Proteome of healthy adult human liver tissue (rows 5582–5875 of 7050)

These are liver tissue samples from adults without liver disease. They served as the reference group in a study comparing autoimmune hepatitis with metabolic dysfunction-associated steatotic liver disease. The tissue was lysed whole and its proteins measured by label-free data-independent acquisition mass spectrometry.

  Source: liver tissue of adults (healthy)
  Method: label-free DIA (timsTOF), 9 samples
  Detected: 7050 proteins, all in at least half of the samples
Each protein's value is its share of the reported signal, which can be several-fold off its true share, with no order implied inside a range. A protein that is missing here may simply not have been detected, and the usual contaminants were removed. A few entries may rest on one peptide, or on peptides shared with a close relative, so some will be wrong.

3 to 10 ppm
AAR2; ABCA1; ABHD17B; ABLIM2; ACTR5; ADCK1; ADCK5; ADPRH; AHCTF1; AHCYL2; ALG12; ALKBH5; ANKLE2; APC; APOBEC3F; AQR; ARFGEF1; ARHGAP45; ARHGEF18; ARHGEF40; ARL2; ATG2B; ATP13A3.
ATRN; AVL9; B4GAT1; BAG3; BARGIN; BCAT2; BMP2K; BORCS6; BRD3; C15orf40; C18orf32; C2CD2L; CACNA2D2; CBL; CCDC28A; CCM2; CCPG1; CD300A; CD40; CD93; CDC23; CDC73; CDHR2.
CDK9; CETN3; CFP; CHI3L1; CHN2; CHST14; CHUK; CIB1; CMPK2; COG1; CRBN; CTDSPL2; DCAF1; DDX47; DDX50; DENND11; DENND1A; DEPTOR; DHX38; DNAJC2; DNASE1L1; DOCK4; DPF3.
DPH5; EDEM2; EIF2AK4; ELFN1; ELP1; EP300; EPN2; ERG; EXOSC7; EXOSC9; FABP4; FADS2; FAM157A/FAM157B/FAM157C; FAM20A; FBLIM1; FBXL20; FGFR4; FLI1; FNBP4; FRG1; FRY; GEMIN5; GFER.
GLOD5; GLTP; GOLGA3; GPRC5C; GPSM3; GSE1; GSKIP; HABP2; HABP4; HBZ; HIGD2A; HLA-DMB; HMCN1; HPSE; HSF1; HSPA12B; IGFBP2; IGFBP4; IKBKB; INO80; INTS10; INTS11; IPO11.
IPO13; IRF6; ISCA1; ITGAX; KANSL1L; KDM3B; KIAA1191; KIAA2013; KIF1B; KLHL9/KLHL13; KRI1; KXD1; LARP4B; LEPR; LRRC32; LRRC8E; MAD1L1; MAGI3; MAN2A2; MANBA; MAP2K7; MARK1; MAST3.
MCC; MDC1; MEPCE; METTL13; METTL16; METTL2B; MIF4GD; MIGA1; MMS19; MORF4L1; MPV17L; MRPL3; MRPL34; MRPS18A; MRPS21; MTFP1; MYO1A; MYO1F; NAA20; NAALADL2; NADK; NAIP; NAT10.
NCF1C; NCOA5; NCOA7; NCOR2; NEK3; NEU1; NGLY1; NMI; NR2F1/NR2F2; NT5C3A; NUDCD1; NUDT15; NUP37; OGT; OSBPL2; PAPLN; PARD6B; PARG; PARP12; PCIF1; PDCD11; PDZD8; PEX13.
PGM2L1; PHF3; PHRF1; PIGO; PIGV; PIK3C2A; PIP4K2B; PLCB2; PLOD2; PLRG1; PLXDC2; PLXND1; PMF1; POGLUT2; POLG; PPP6C; PRCC; PRKAG2; PRKAR2B; PRPF18; PRRT1B; PTK6; PTRH1.
PXDN; QSOX2; RAB11A; RALGAPA2; RARS2; RBP7; RCOR1; RFC1; RHBDD2; RIOX2; RNF20; RNF25; RPAP3; RPTOR; RRP12; RRP15; RRP1B; S100P; SANBR; SAP130; SARAF; SCAMP1; SDK2.
SEMA4B; SERAC1; SETD9; SHBG; SLC15A1; SLC23A1; SLC25A25; SLC4A4; SLC6A1; SLC9A6; SMIM11; SMIM12; SMPD4; SNTA1; SNX30; STRIP1; STS; SURF2; TAB2; TAF4; TARBP2; TBC1D2; TCP11L1.
TECPR1; TEP1; TGFBR3; THOC6; THOC7; TMED8; TMEM176B; TMEM208; TMEM259; TMEM87A; TPRN; TRAPPC5; TRAPPC9; TRIM16/TRIM16L; TRIM2; TRIM3; TRIO; TSC2; TYW1B/TYW1; UBR1; UCHL1; UNC5CL; URI1.
USP28; UTP14A; UTP20; UTP4; VWA1; WDR24; WDR5; WDR59; WDR74; WNK3; XPO6; XRCC4; YBX3; ZFR; ZFYVE1; ZMYM4; ZNF511-PRAP1; ZNF598.